## TG 20:4_22:5_22:6

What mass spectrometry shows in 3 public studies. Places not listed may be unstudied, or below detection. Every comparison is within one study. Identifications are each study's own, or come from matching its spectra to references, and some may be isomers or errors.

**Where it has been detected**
- whole body (Haemonchus contortus)  1 study
- adrenal gland (Mus musculus)  1 study
- blood plasma (Mus musculus)  1 study